## Aedes aegypti 5574100 (COP9 signalosome complex subunit 3) [Q17IR8]

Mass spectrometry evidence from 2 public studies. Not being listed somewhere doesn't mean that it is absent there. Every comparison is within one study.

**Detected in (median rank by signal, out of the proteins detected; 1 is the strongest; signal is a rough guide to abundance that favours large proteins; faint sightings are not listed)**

  testis (Aedes aegypti with Wolbachia pipientis) — no. 650 of 2400 (1 study)
  embryo (Aedes aegypti with Wolbachia pipientis) — no. 530 of 1000 (1 study)
  midgut — no. 2000 of 2900 (1 study)